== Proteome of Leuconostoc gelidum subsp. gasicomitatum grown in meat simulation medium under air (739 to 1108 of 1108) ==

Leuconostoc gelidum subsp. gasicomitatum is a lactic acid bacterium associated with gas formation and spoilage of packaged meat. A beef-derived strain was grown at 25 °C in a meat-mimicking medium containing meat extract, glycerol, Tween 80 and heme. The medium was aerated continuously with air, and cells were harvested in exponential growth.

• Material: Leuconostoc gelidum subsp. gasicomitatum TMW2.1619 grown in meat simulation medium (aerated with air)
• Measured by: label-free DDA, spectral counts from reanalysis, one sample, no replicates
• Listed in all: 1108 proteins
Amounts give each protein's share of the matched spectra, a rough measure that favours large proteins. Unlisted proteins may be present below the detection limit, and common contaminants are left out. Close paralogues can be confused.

Symbol	Accession	Name	Abundance (%)
C122C_0986	A0A9Q3SYQ0	Membrane protein	0.037
C122C_1230	A0A9Q3XTX5	Uncharacterized protein	0.037
C122C_1790	A0A9Q3SYL1	ABC transporter ATP-binding protein	0.037
rihC	A0A9Q3SV32	Ribonucleoside hydrolase RihC	0.037
KII88_00205	A0AB35FVS3	YbhB/YbcL family Raf kinase inhibitor-like protein	0.037
KIJ12_07345	A0A9Q3SWA9	Nuclear transport factor 2 family protein	0.037
C122C_0333	A0ABM9V1S7	Sucrose-6-phosphate hydrolase	0.037
KII88_07865	A0AB35G0H6	Homoserine dehydrogenase	0.037
accB	A0A9Q3SWC7	Biotin carboxyl carrier protein of acetyl-CoA carboxylase	0.037
KIJ12_00310	A0A9Q3SWP7	Regulatory protein YycH domain-containing protein	0.037
mvaD	A0A9Q3SYD6	diphosphomevalonate decarboxylase	0.037
acpS	A0A9Q3SX91	Holo-[acyl-carrier-protein] synthase	0.037
recQ	A0A9Q3XT19	DNA helicase RecQ	0.037
KII88_01890	A0AB35FXJ3	Hydroxyacid dehydrogenase	0.037
KII88_01520	A0AB35FX76	mRNA interferase	0.037
C122C_1022	A0ABP2B7K3	Uncharacterized protein	0.037
KIJ12_07580	A0A9Q3SZ22	PTS fructose transporter subunit IIA	0.037
C122C_1955	A0ABP2B1V8	Cytochrome d ubiquinol oxidase subunit I	0.037
C122C_0211	A0A9Q3SXQ7	Class Ib ribonucleoside-diphosphate reductase assembly flavoprotein NrdI	0.037
C122C_0204	A0A9Q3XTN0	Helix-turn-helix transcriptional regulator	0.037
C122C_1207	A0A9Q3SYP9	Acetyltransferase, GNAT family	0.031
recX	A0A9Q3SXF8	Regulatory protein RecX	0.031
rpmC	A0A9Q3XSP5	Large ribosomal subunit protein uL29	0.031
xseB	A0A9Q3SXJ4	Exodeoxyribonuclease 7 small subunit	0.031
dltB	A0A9Q3XUW4	Teichoic acid D-alanyltransferase	0.031
C122C_0297	A0A9Q3SXU9	6-phosphogluconolactonase	0.031
C122C_0218	A0A9Q3SUS4	MFS transporter	0.031
C122C_0938	A0A9Q3SZ72	DUF2185 domain-containing protein	0.031
C122C_1811	A0A9Q3XTV7	Uncharacterized protein	0.031
KIJ12_02620	A0A9Q3SWE1	Glycerophosphoryl diester phosphodiesterase	0.031
KII88_00330	A0AB35FWB1	Uncharacterized protein	0.031
C122C_1503	A0ABP2BA01	Lyzozyme M1 (1,4-beta-N-acetylmuramidase)	0.031
KIJ12_08875	A0A9Q3SWV0	Phosphoesterase	0.031
C122C_1151	A0ABM9UZW0	Acetyltransferase, GNAT family	0.031
infA	A0A9Q3SXD5	Translation initiation factor IF-1	0.031
rnpA	A0A9Q3XSP3	Ribonuclease P protein component	0.031
C122C_0369	A0ABM9V1W5	Uncharacterized protein	0.031
C122C_0943	A0A9Q3XTB2	/ Glutamine transport system permease protein GlnP (TC 3.A.1.3.2)	0.031
C122C_0567	A0A9Q3XTL2	Integral membrane protein	0.031
C122C_0841	A0A9Q3SYC5	Endolytic transglycosylase MltG	0.031
gtfB	A0ABM9V662	UDP-N-acetylglucosamine--peptide N-acetylglucosaminyltransferase stabilizing protein GtfB	0.031
KIJ12_00175	A0A9Q3SVX6	ABC transporter permease	0.031
C122C_0043	A0A9Q3SYU5	MerR family transcriptional regulator	0.031
KIJ12_08605	A0A9Q3SZT9	Thiamine diphosphokinase	0.031
C122C_0301	A0A9Q3SUN0	UPF0223 family protein	0.031
msrB	A0AB35G0F3	Peptide methionine sulfoxide reductase MsrB	0.031
KIJ12_00210	A0A9Q3XS70	ABC transporter ATP-binding protein	0.031
C122C_0666	A0A9Q3SZL6	Phenazine biosynthesis protein PhzF like	0.031
dinB	A0A9Q3SZ99	DNA polymerase IV	0.031
C122C_1808	A0ABM9V062	Isoprenyl transferase	0.031
C122C_1594	A0ABP2B8H6	Quinone oxidoreductase	0.031
KIJ12_01795	A0A9Q3SXJ9	Conjugal transfer protein	0.031
C122C_0292	A0A9Q3XSN0	Uncharacterized protein	0.031
KIJ12_04730	A0A9Q3SYE7	GNAT family N-acetyltransferase	0.031
C122C_0324	A0ABP2B292	GTP diphosphokinase	0.031
C122C_1461	A0ABP2B9M2	PTS system, mannose-specific IID component	0.031
C122C_0947	A0A9Q3SYZ3	Phosphoglycerate dehydrogenase	0.031
C122C_0215	A0A9Q3XSQ4	Histidine phosphatase family protein	0.031
KIJ12_07170	A0A9Q3SZI7	Transposase	0.031
C122C_0480	A0A9Q3T079	ABC transporter membrane-spanning permease-glutamine transport	0.031
C122C_1967	A0ABM9UZ54	Alpha-acetolactate decarboxylase	0.031
rpmF	A0A9Q3SXM4	Large ribosomal subunit protein bL32	0.031
C122C_1958	A0A9Q3SY64	UPF0297 protein C122C_1958	0.031
KIJ12_09610	A0A9Q3SZE8	DUF2187 domain-containing protein	0.031
rqcP	A0A9Q3XSC0	RQC P-site tRNA stabilizing factor	0.031
C122C_0465	A0ABP2B392	Phosphate transport ATP-binding protein PstB (TC 3.A.1.7.1)	0.031
purH	A0A9Q3XTN3	Bifunctional purine biosynthesis protein PurH	0.031
C122C_1020	A0A9Q3SYL3	Acid sugar phosphatase	0.031
cadA	A0A9Q3SY19	P-type Cu(+) transporter	0.031
KIJ12_01445	A0A9Q3SWW4	ABC transporter permease	0.031
C122C_0619	A0ABM9V187	Threonine synthase	0.031
C122C_1391	A0A9Q3XSE0	UPF0637 protein C122C_1391	0.031
C122C_1793	A0ABP2B151	Sortase A, LPXTG specific	0.031
yidC	A0A9Q3SXJ5	Inner membrane protein translocase component YidC, OxaA protein	0.031
argR	A0A9Q3SX45	Arginine repressor	0.031
KII88_08925	A0AB35G1F5	Threonylcarbamoyl-AMP synthase	0.031
C122C_1055	A0A9Q3XVC0	Trk system potassium uptake protein TrkA	0.031
rsgA	A0AB35FYI9	Small ribosomal subunit biogenesis GTPase RsgA	0.031
cdaA	A0A9Q3SWZ2	Diadenylate cyclase	0.031
hisJ	A0A9Q3T0C0	Histidinol-phosphatase	0.031
pfkB	A0A9Q3XTM1	Tagatose-6-phosphate kinase	0.031
mutY	A0A9Q3SVD4	Adenine DNA glycosylase	0.031
C122C_0339	A0A9Q3SX68	MerR family transcriptional regulator	0.031
KIJ12_03695	A0A9Q3XU01	ATP-binding cassette domain-containing protein	0.031
C122C_0300	A0A9Q3SXS6	Inositol monophosphatase family protein	0.031
udk	A0A9Q3XV46	Uridine kinase	0.031
KIJ12_00695	A0A9Q3XTH6	Gamma-glutamyl-gamma-aminobutyrate hydrolase family protein	0.031
KIJ12_03265	A0A9Q3SUX0	Polyprenyl synthetase family protein	0.031
A0A9Q3SWQ4	A0A9Q3SWQ4	Methylenetetrahydrofolate reductase	0.031
KII88_07360	A0AB35G0P0	AAA family ATPase	0.031
C122C_1612	A0ABM9V7R2	Transcriptional repressor of arabinoside utilization operon, GntR family	0.031
trmB	A0AB35FWL5	tRNA (guanine-N(7)-)-methyltransferase	0.031
trxB	A0A9Q3XTT5	Thioredoxin reductase	0.031
KIJ12_07880	A0A9Q3SZ66	DUF697 domain-containing protein	0.031
KII88_01555	A0AB35FXM3	Uncharacterized protein	0.031
tilS	A0AB35G1N2	tRNA(Ile)-lysidine synthase	0.031
C122C_0474	A0ABP2B5E2	Transcriptional regulator in cluster with unspecified monosaccharide ABC transport system	0.031
KII88_00595	A0AB35FWY4	Bifunctional metallophosphatase/5'-nucleotidase	0.031
rnhC	A0AB35FXJ4	Ribonuclease HIII	0.031
C122C_0004	A0ABP2BBH4	Cystathionine beta-synthase	0.031
argF	A0AB35FXC5	Ornithine carbamoyltransferase	0.031
divIB	A0ABM9UZ44	Cell division protein DivIB	0.031
KII88_00350	A0AB35FWN8	ATP-binding cassette domain-containing protein	0.031
C122C_1491	A0ABM9V701	Transport protein	0.031
KII88_07235	A0AB35G0Q8	Adaptor protein MecA	0.031
C122C_0859	A0A9Q3SXU5	Alpha/beta hydrolase	0.031
murF	A0AB35FXB3	UDP-N-acetylmuramoyl-tripeptide--D-alanyl-D-alanine ligase	0.031
KII88_07225	A0AB35G0B3	lipoate--protein ligase	0.031
tenA	A0A9Q3SU66	Aminopyrimidine aminohydrolase	0.031
KII88_08425	A0AB35G174	GntR family transcriptional regulator	0.031
A0A9Q3SX79	A0A9Q3SX79	LysR family transcriptional regulator	0.031
KIJ07_01085	A0ABS7V0X7	YdhG-like domain-containing protein	0.031
argG	A0AB35FXF0	Argininosuccinate synthase	0.031
KII88_06455	A0AB35G0A7	Energy-coupling factor transporter ATPase	0.031
proC	A0AB35G121	Pyrroline-5-carboxylate reductase	0.031
KII88_01045	A0AB35FXN1	adenosylhomocysteine nucleosidase	0.031
tsaE	A0AB35G076	tRNA threonylcarbamoyladenosine biosynthesis protein TsaE	0.031
C122C_1462	A0ABM9V6Q2	PTS system, mannose-specific IIC component	0.031
KIJ12_04950	A0A9Q3XSW9	FAD-dependent oxidoreductase	0.031
C122C_0655	A0ABM9V0V2	Oligo-1,6-glucosidase	0.031
C122C_0856	A0A9Q3SYB7	DUF4097 family beta strand repeat protein	0.031
prmA	A0A9Q3SYN9	Ribosomal protein L11 methyltransferase	0.031
C122C_1917	A0ABM9UYV9	Lysin	0.031
C122C_1305	A0A9Q3SX01	3-hexulose-6-phosphate synthase	0.031
rbfA	A0A9Q3SW52	Ribosome-binding factor A	0.024
cydD	A0AB35G0I5	Thiol reductant ABC exporter subunit CydD	0.024
C122C_1683	A0A9Q3SXZ7	NUDIX hydrolase	0.024
ruvA	A0ABM9V202	Holliday junction branch migration complex subunit RuvA	0.024
sufC	A0AB35G1G2	Fe-S cluster assembly ATPase SufC	0.024
KII88_00885	A0AB35FX25	Ribosomal L7Ae/L30e/S12e/Gadd45 family protein	0.024
KIJ12_04120	A0A9Q3SYD4	Glycosyltransferase	0.024
C122C_0775	A0A9Q3SXN3	Chromosome (Plasmid) partitioning protein ParB / Stage 0 sporulation protein J	0.024
C122C_0278	A0A9Q3SYG0	Drug resistance transporter, EmrB/QacA family	0.024
recO	A0AB35G118	DNA repair protein RecO	0.024
C122C_0970	A0A9Q3SVZ6	NUDIX domain-containing protein	0.024
C122C_1454	A0A9Q3SX71	DUF1828 domain-containing protein	0.024
C122C_1620	A0ABM9V7A9	Iron-sulfur cluster assembly protein SufB	0.024
carA	A0ABS7V404	Carbamoyl phosphate synthase small chain	0.024
fabH	A0AB35FXZ3	Beta-ketoacyl-[acyl-carrier-protein] synthase III	0.024
rsmD	A0A9Q3XV36	16S rRNA (Guanine(966)-N(2))-methyltransferase RsmD	0.024
C122C_1036	A0ABP2B5F7	Acetylornithine aminotransferase	0.024
KII88_06220	A0AB35FZM0	YpmS family protein	0.024
C122C_1118	A0ABM9UZK0	Nucleoside-diphosphate-sugar epimerase	0.024
recU	A0A9Q3XTI2	Holliday junction resolvase RecU	0.024
C122C_0596	A0ABM9V0Y3	Transketolase	0.024
KII88_08590	A0AB35G1K8	DUF1810 family protein	0.024
C122C_1838	A0ABP2B1I1	Multimodular transpeptidase-transglycosylase / Penicillin-binding protein 1A/1B (PBP1)	0.024
KII88_08820	A0AB35G1F2	Gfo/Idh/MocA family oxidoreductase	0.024
C122C_1219	A0ABM9UZV6	Hydroxymethylglutaryl-CoA synthase	0.024
KII88_01930	A0AB35FXD3	Sugar transferase	0.024
C122C_0373	A0A9Q3SWQ1	Nucleoside 2-deoxyribosyltransferase	0.024
C122C_1513	A0A9Q3SVG4	YaaL family protein	0.024
KII88_02290	A0AB35FXS1	NAD(P)H-binding protein	0.024
C122C_0272	A0A9Q3XT68	2',3'-cyclic-nucleotide 2'-phosphodiesterase	0.024
nrdH	A0A9Q3XTV9	Glutaredoxin-like protein NrdH	0.024
KIJ07_04055	A0ABS7V2P8	VTT domain-containing protein	0.024
scpA	A0ABM9V0J2	Segregation and condensation protein A	0.024
KIJ12_08510	A0A9Q3XTQ4	Cell division protein	0.024
C122C_0291	A0A9Q3XSW8	HIT family protein	0.024
C122C_0021	A0A9Q3SYW1	Carbohydrate ABC transporter permease	0.024
KII88_04485	A0AB35FZ21	Polysaccharide biosynthesis protein	0.024
C122C_0327	A0ABM9V1D7	carbamoyl-phosphate synthase (ammonia)	0.024
KIJ12_07340	A0A9Q3SXT6	MarR family transcriptional regulator	0.024
KII88_07440	A0AB35G131	Cysteine desulfurase	0.024
C122C_0907	A0A9Q3SUV2	Acetyltransferase	0.024
C122C_0548	A0A9Q3XVZ4	Nitroreductase family protein	0.024
KIJ12_04715	A0A9Q3XTA1	MerR family transcriptional regulator	0.024
KIJ12_05275	A0A9Q3SX35	Carboxymuconolactone decarboxylase family protein	0.024
KII88_07145	A0AB35G152	Sugar kinase	0.024
KIJ12_00200	A0A9Q3SWE7	Uncharacterized protein	0.024
rplX	A0A9Q3XV08	Large ribosomal subunit protein uL24	0.024
C122C_0960	A0A9Q3XUF8	Beta-lactamase class C and other penicillin binding proteins	0.024
KIJ12_08310	A0A9Q3SZW6	Polysaccharide biosynthesis protein	0.024
C122C_1464	A0ABP2BBN8	Mannose-6-phosphate isomerase	0.024
C122C_0858	A0A9Q3SW36	M3 family oligoendopeptidase	0.024
KII88_01765	A0AB35FXC8	ABC transporter ATP-binding protein	0.024
C122C_1540	A0ABM9V7W0	Lysine-specific permease	0.024
C122C_1059	A0ABP2B5J6	Rrf2 family transcriptional regulator, group III	0.024
KIJ12_05530	A0A9Q3SVN0	Helix-turn-helix transcriptional regulator	0.024
C122C_0946	A0A9Q3XVM9	Cytidine deaminase	0.024
KII88_05100	A0AB35FZG9	Uncharacterized protein	0.024
KIJ12_05525	A0A9Q3SX60	Lactoylglutathione lyase	0.024
xylA	A0A9Q3SZ16	Xylose isomerase	0.024
cca	A0AB35G0R6	CCA-adding enzyme	0.024
gatD	A0AB35G1G4	Lipid II isoglutaminyl synthase (glutamine-hydrolyzing) subunit GatD	0.024
KII88_00395	A0AB35FWE0	Transcriptional repressor	0.024
C122C_1479	A0A9Q3XSB0	Anti sigma factor C-terminal domain-containing protein	0.024
ybeY	A0A9Q3XUN5	Endoribonuclease YbeY	0.024
C122C_0780	A0A9Q3SW58	histidine kinase	0.024
KIJ12_03820	A0A9Q3SWL2	Nucleoside hydrolase	0.024
C122C_0532	A0A9Q3SY70	LysM peptidoglycan-binding domain-containing protein	0.024
KII88_06180	A0AB35FZE5	Alpha/beta hydrolase	0.024
C122C_0689	A0ABP2BA59	Magnesium and cobalt transport protein CorA	0.024
C122C_0953	A0A9Q3SZ81	Transcriptional regulator, HxlR family	0.024
KII88_02175	A0AB35FXG8	DNA/RNA non-specific endonuclease	0.024
birA	A0A9Q3SXX4	Bifunctional ligase/repressor BirA	0.024
C122C_1717	A0A9Q3SYI1	ABC transporter ATP-binding protein	0.024
KIJ12_02135	A0A9Q3XSU3	N-acetyldiaminopimelate deacetylase	0.024
KII88_04705	A0AB35FZ95	LacI family DNA-binding transcriptional regulator	0.024
xerD	A0ABP2B1K2	Tyrosine recombinase XerD	0.024
rimI	A0A9Q3XTI1	Ribosomal protein S18-alanine N-acetyltransferase	0.024
KIJ12_01450	A0A9Q3XSB2	Bifunctional glycosyltransferase family 2 protein/CDP-glycerol:glycerophosphate glycerophosphotransferase	0.024
xpt	A0AB35FZD8	Xanthine phosphoribosyltransferase	0.024
A0A9Q3XSS5	A0A9Q3XSS5	MucBP domain-containing protein	0.024
KIJ12_05965	A0A9Q3SZ04	Winged helix DNA-binding protein	0.024
dapB	A0A9Q3XUW8	4-hydroxy-tetrahydrodipicolinate reductase	0.024
KII88_09405	A0AB35G1P0	Chemotaxis protein	0.024
rpiA	A0A9Q3SZC6	Ribose-5-phosphate isomerase A	0.024
proB	A0AB35FXP3	Glutamate 5-kinase	0.024
KII88_06150	A0AB35G057	KpsF/GutQ family sugar-phosphate isomerase	0.024
KIJ12_09370	A0A9Q3SYU6	Aldo/keto reductase	0.024
KII88_04695	A0AB35FZ65	Bacteriocin immunity protein	0.024
KIJ07_03240	A0ABS7V245	GNAT family N-acetyltransferase	0.024
pyrF	A0A9Q3SX38	Orotidine 5'-phosphate decarboxylase	0.024
C122C_0710	A0ABP2B5Q5	Acetyltransferase, GNAT family	0.024
C122C_0962	A0A9Q3SZ02	Bifunctional folylpolyglutamate synthase/dihydrofolate synthase	0.024
C122C_1691	A0ABP2B8Y2	Arsenate reductase	0.024
C122C_0009	A0ABM9V5Q8	Esterase/lipase	0.024
KII88_08380	A0AB35G167	Phage protein	0.024
C122C_0636	A0A9Q3SZL0	Polyketide cyclase	0.024
dapD	A0AB35FXD1	2,3,4,5-tetrahydropyridine-2,6-dicarboxylate N-acetyltransferase	0.024
KIJ12_05245	A0A9Q3SXA3	Alpha/beta hydrolase	0.024
mrnC	A0ABM9V9T3	Mini-ribonuclease 3	0.024
C122C_1666	A0A9Q3SYV8	Rrf2 family transcriptional regulator	0.024
nrdG	A0ABS7V240	Anaerobic ribonucleoside-triphosphate reductase-activating protein	0.024
KIJ12_02525	A0A9Q3XUZ3	ABC transporter permease	0.024
tsaB	A0AB35G1K6	tRNA (Adenosine(37)-N6)-threonylcarbamoyltransferase complex dimerization subunit type 1 TsaB	0.024
C122C_1948	A0ABM9UZ46	Pheromone cAM373 lipoprotein CamS	0.024
KIJ12_06015	A0A9Q3XUD3	PLP-dependent transferase	0.024
C122C_1007	A0A9Q3SZ30	Uncharacterized protein	0.024
mraZ	A0A9Q3SWR5	Transcriptional regulator MraZ	0.024
C122C_0223	A0A9Q3SXX6	Energy-coupling factor transporter ATP-binding protein EcfA2	0.024
KIJ12_00315	A0A9Q3SVK0	Two-component system regulatory protein YycI	0.024
C122C_0063	A0A9Q3XTD7	MarR family transcriptional regulator	0.024
lexA	A0ABS7V534	LexA repressor	0.024
C122C_0449	A0ABP2B321	Alpha/beta hydrolase superfamily protein	0.024
KIJ12_02025	A0A9Q3SWP2	DsbA family protein	0.024
C122C_0345	A0ABM9V211	adenosylhomocysteine nucleosidase	0.024
KIJ12_04440	A0A9Q3SYH2	ABC transporter substrate-binding protein	0.024
C122C_0314	A0A9Q3SWR9	COG2740: Predicted nucleic-acid-binding protein implicated in transcription termination	0.018
C122C_0623	A0A9Q3SY62	Uncharacterized protein	0.018
KII88_02205	A0AB35FY71	Alpha-galactosidase	0.018
C122C_0361	A0A9Q3SUJ9	Nucleoside triphosphate/diphosphate phosphatase	0.018
C122C_1196	A0A9Q3SVF8	GTP cyclohydrolase 1 type 2 homolog	0.018
C122C_0040	A0ABM9V5B4	Glyoxalase family protein	0.018
C122C_0326	A0A9Q3SW43	DUF7671 domain-containing protein	0.018
C122C_1355	A0ABM9V7W2	ABC transporter (ATP-binding protein)	0.018
C122C_2001	A0A9Q3SY92	Alpha-ketoacid dehydrogenase subunit beta	0.018
C122C_0971	A0A9Q3SYP0	ATP-binding cassette domain-containing protein	0.018
C122C_0767	A0A9Q3SZ70	protein acetyllysine N-acetyltransferase	0.018
secE	A0A9Q3XS91	Preprotein translocase subunit SecE	0.018
C122C_0010	A0ABP2BA78	Hydrolase (HAD superfamily)	0.018
KIJ12_09055	A0A9Q3XW68	Insulinase family protein	0.018
C122C_1637	A0A9Q3SXW3	ABC transporter permease	0.018
C122C_1008	A0A9Q3SXT5	Metaphase chromosome protein 1	0.018
rpsO	A0A9Q3SWV4	Small ribosomal subunit protein uS15	0.018
rpsN	A0A9Q3SWB4	Small ribosomal subunit protein uS14	0.018
C122C_1981	A0ABM9V0U4	Deoxyguanosinetriphosphate triphosphohydrolase	0.018
KIJ12_01770	A0A9Q3SW31	Uncharacterized protein	0.018
C122C_0659	A0ABM9V116	Voltage-gated chloride channel family protein	0.018
C122C_1312	A0A9Q3SV95	Metal homeostasis protein	0.018
KIJ12_08960	A0A9Q3XTN1	MFS transporter	0.018
C122C_1707	A0ABP2BAR4	histidine kinase	0.018
KIJ12_03230	A0A9Q3SWL4	Probable peptidoglycan glycosyltransferase FtsW	0.018
C122C_0501	A0A9Q3SZQ0	PTS cellobiose transporter subunit IIA	0.018
C122C_1187	A0ABP2B0D6	Thiamine-binding protein domain-containing protein	0.018
KIJ12_08330	A0A9Q3SY78	Peptidyl-prolyl cis-trans isomerase	0.018
KIJ12_02050	A0A9Q3XSE9	LCP family protein	0.018
C122C_1700	A0ABM9V842	Predicted tyrosine transporter, NhaC family	0.018
KIJ12_00915	A0A9Q3XSK3	Septum formation initiator family protein	0.018
C122C_0998	A0A9Q3SZB5	acylphosphatase	0.018
smpB	A0A9Q3XTD3	SsrA-binding protein	0.018
C122C_1193	A0A9Q3SXP8	YfaA	0.018
C122C_0582	A0A9Q3XTK7	Pseudouridine synthase	0.018
KIJ12_04565	A0A9Q3XU50	TrkH family potassium uptake protein	0.018
KIJ12_04675	A0A9Q3SXK2	TetR/AcrR family transcriptional regulator	0.018
pstC	A0A9Q3SZA9	Phosphate transport system permease protein	0.018
C122C_1042	A0A9Q3XT96	Phospholipid-binding protein	0.018
C122C_1166	A0ABM9UZM2	Alkaline shock response membrane anchor protein AmaP	0.018
C122C_0762	A0A9Q3SYH9	Phosphatase PAP2 family protein	0.018
C122C_1204	A0A9Q3SY40	pyridoxal kinase	0.018
C122C_1096	A0ABP2B9X7	Ion-channel protein	0.018
KIJ12_05095	A0A9Q3SX15	LysM peptidoglycan-binding domain-containing protein	0.018
C122C_0343	A0A9Q3SWS0	UDP-N-acetylmuramate--alanine ligase	0.018
C122C_1028	A0A9Q3XSV2	Aquaporin	0.018
KIJ12_07805	A0A9Q3SZ55	Peptidoglycan-binding protein LysM	0.018
KII88_02035	A0AB35FY48	DsrE family protein	0.018
C122C_0942	A0ABP2B7M0	ABC-type polar amino acid transport system, ATPase component	0.018
C122C_0778	A0A9Q3SYD5	DUF1129 domain-containing protein	0.018
C122C_0696	A0A9Q3SY03	Aromatic compounds catabolism protein	0.018
KIJ12_05630	A0A9Q3XUA9	NADP-dependent malic enzyme	0.018
KIJ12_01125	A0A9Q3SXA7	Dihydrofolate reductase	0.018
KIJ12_05565	A0A9Q3SYP6	NADP-dependent oxidoreductase	0.018
KIJ07_04655	A0ABS7V2X4	RepB family plasmid replication initiator protein	0.018
rimP	A0AB35FWU1	Ribosome maturation factor RimP	0.018
pth	A0AB35G1N0	Peptidyl-tRNA hydrolase	0.018
KIJ12_08705	A0A9Q3SZ23	dTDP-4-dehydrorhamnose 3,5-epimerase family protein	0.018
KII88_06895	A0AB35G0R8	YlbG family protein	0.018
KII88_00060	A0AB35FW34	Plasmid recombination protein	0.018
C122C_0909	A0A9Q3XSL2	NAD(P)H-binding protein	0.018
menC	A0A9Q3XVE0	o-succinylbenzoate synthase	0.018
yaaA	A0AB35FYX7	S4 domain-containing protein YaaA	0.018
xerC	A0A9Q3XVD6	Tyrosine recombinase XerC	0.018
C122C_0742	A0ABM9V8D5	Site-specific recombinase, DNA invertase Pin related protein	0.018
KIJ12_07905	A0A9Q3XVY8	Alpha-glucosidase	0.018
gtfA	A0ABM9V643	UDP-N-acetylglucosamine--peptide N-acetylglucosaminyltransferase GtfA subunit	0.018
C122C_1172	A0ABP2B0C1	Calcineurin-like phosphoesterase domain-containing protein	0.018
KIJ12_03930	A0A9Q3XV80	Bacteriocin immunity protein	0.018
KIJ12_07315	A0A9Q3SWB0	3-oxoacyl-ACP reductase	0.018
fabZ	A0A9Q3XV23	3-hydroxyacyl-[acyl-carrier-protein] dehydratase FabZ	0.018
KIJ12_00600	A0A9Q3XS61	DNA polymerase III subunit delta	0.018
C122C_1272	A0A9Q3SXV9	Transcriptional regulator	0.018
coaD	A0AB35FZV9	Phosphopantetheine adenylyltransferase	0.018
KII88_04505	A0AB35FZD5	Peptidyl-prolyl cis-trans isomerase	0.018
ribF	A0AB35FX49	Riboflavin biosynthesis protein	0.018
KII88_02725	A0AB35FYM8	protein acetyllysine N-acetyltransferase	0.018
KII88_07870	A0AB35G119	Threonine synthase	0.018
KII88_00890	A0AB35FWX8	YlxR family protein	0.018
KII88_07520	A0AB35G0W0	Nitroreductase family protein	0.018
KII88_02665	A0AB35FY07	DUF1129 domain-containing protein	0.018
C122C_1403	A0A9Q3SX20	Acetylornithine deacetylase/Succinyl-diaminopimelate desuccinylase and related deacylases	0.018
C122C_0764	A0A9Q3SZD7	Exopolyphosphatase	0.018
argH	A0A9Q3XST6	Argininosuccinate lyase	0.018
KII88_04720	A0AB35FZU0	XRE family transcriptional regulator	0.018
aroB	A0AB35G176	3-dehydroquinate synthase	0.018
C122C_0165	A0ABP2B524	Integrase/recombinase plasmid associated, putative	0.018
C122C_1795	A0A9Q3XTM3	Lysophospholipase	0.018
whiA	A0AB35FY62	Probable cell division protein WhiA	0.018
KII88_07445	A0AB35G0U8	Histidine phosphatase family protein	0.018
C122C_1101	A0ABM9V9J7	HTH lacI-type domain-containing protein	0.018
C122C_1545	A0ABP2B978	Nudix hydrolase domain-containing protein	0.018
C122C_0863	A0A9Q3XTL8	Alpha-galactosidase	0.018
KII88_02720	A0AB35FY84	Cation transporter	0.018
C122C_0354	A0A9Q3SX62	Sugar transferase	0.018
KII88_01560	A0AB35FY29	S1 RNA-binding domain-containing protein	0.018
KII88_07660	A0AB35G0T4	Riboflavin biosynthesis protein RibT	0.018
KIJ12_05335	A0A9Q3SXT3	DUF975 family protein	0.018
C122C_1611	A0ABM9V817	Acid-resistant locus arl7	0.018
KIJ12_09310	A0A9Q3SZF2	DUF4767 domain-containing protein	0.018
KIJ12_00720	A0A9Q3SX28	C40 family peptidase	0.018
C122C_0845	A0ABM9V368	Cell division protein FtsI	0.018
ftsL	A0A9Q3T031	Cell division protein FtsL	0.018
C122C_2005	A0A9Q3XSN9	Adaptor protein MecA	0.018
C122C_1842	A0A9Q3XUS3	IMP dehydrogenase	0.018
C122C_1467	A0A9Q3SU29	Helix-turn-helix transcriptional regulator	0.018
C122C_1298	A0ABM9V0C2	6-phospho-N-acetylmuramidase N-terminal domain-containing protein	0.018
uasX	A0A9Q3SX09	Serine-rich aggregation substance UasX	0.018
C122C_0206	A0A9Q3XSG1	DUF6287 domain-containing protein	0.018
KII88_07555	A0AB35G0W7	Alpha-glucosidase	0.018
ecfT	A0A9Q3SWX9	Energy-coupling factor transporter transmembrane protein EcfT	0.018
pstA	A0A9Q3SZ61	Phosphate transport system permease protein PstA	0.018
KII88_03905	A0AB35FYU5	Enterotoxin	0.018
C122C_0544	A0A9Q3SZS4	Chromosome replication initiation protein dnaD	0.018
kdsA	A0AB35FZK8	3-deoxy-8-phosphooctulonate synthase	0.018
sepF	A0A9Q3XUT9	Cell division protein SepF	0.018
dltC	A0AB35FYA6	D-alanyl carrier protein	0.018
rpoZ	A0A9Q3SYA3	DNA-directed RNA polymerase subunit omega	0.018
KII88_09475	A0AB35G182	Winged helix-turn-helix transcriptional regulator	0.018
mgtE	A0A9Q3SX42	Magnesium transporter MgtE	0.018
C122C_0429	A0ABM9V2T3	Transcriptional repressor of the fructose operon, DeoR family	0.018
KIJ12_03615	A0A9Q3XTZ7	Carbon-nitrogen family hydrolase	0.018
rpoE	A0AB35G128	Probable DNA-directed RNA polymerase subunit delta	0.018
KIJ12_03295	A0A9Q3XV42	Glycoside hydrolase family 73 protein	0.018
KIJ07_03250	A0ABS7V3B3	Competence protein ComE	0.018
KII88_03975	A0AB35FYE8	GNAT family N-acetyltransferase	0.018
KIJ12_07350	A0A9Q3SYZ5	KxYKxGKxW signal peptide domain-containing protein	0.018
KIJ12_06030	A0A9Q3SXK1	Glycoside hydrolase family 1 protein	0.018
KIJ12_08795	A0A9Q3SYE2	Methylated-DNA--[protein]-cysteine S-methyltransferase	0.018
C122C_0553	A0A9Q3XTF9	Extracellular solute-binding protein	0.018
C122C_0298	A0A9Q3SWU6	Phage minor structural protein	0.018